Title: Triosephosphate isomerase, chloroplastic (VIT_03s0038g01780) in Vitis vinifera

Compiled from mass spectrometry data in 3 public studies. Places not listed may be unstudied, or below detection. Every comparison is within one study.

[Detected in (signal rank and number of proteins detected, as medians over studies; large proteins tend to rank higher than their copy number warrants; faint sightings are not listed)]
  leaf [#49 of 2900 (1 study)]
  leaf (Vitis vinifera with Grapevine red blotch virus) [#51 of 3000 (1 study)]
  young leaf (Vitis vinifera with Grapevine red blotch virus) [#87 of 2400 (1 study)]
  young leaf [#88 of 2400 (1 study)]
  leaf petiole (Vitis vinifera with Grapevine red blotch virus) [#230 of 4000 (1 study)]
  leaf petiole [#260 of 3900 (1 study)]
  berry skin [#280 of 1000 (1 study)]
  berry skin (Vitis vinifera with Vitis berlandieri with Vitis riparia) [#330 of 1000 (1 study)]
  berry skin (Vitis vinifera with Vitis labrusca) [#320 of 820 (1 study)]
  berry mesocarp [#420 of 1400 (1 study)]

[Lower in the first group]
  berry mesocarp of Niagara Rosada grapevine | veraison vs pre-veraison | 2.3x (n=3)
  berry mesocarp of Niagara Rosada grapevine | post-veraison vs pre-veraison | 1.5x (n=3)